== Clostridioides difficile rph (Multifunctional fusion protein) ==

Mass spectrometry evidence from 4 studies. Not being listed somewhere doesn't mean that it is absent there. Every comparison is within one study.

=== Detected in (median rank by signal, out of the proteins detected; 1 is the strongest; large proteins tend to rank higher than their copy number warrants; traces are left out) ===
- cultured cells (Clostridioides difficile with Agathobacter rectalis)	no. 680 of 1700 (1 study)
- spores	no. 660 of 1100 (1 study)
- cultured cells	no. 800 of 1600 (3 studies, 740 to 890)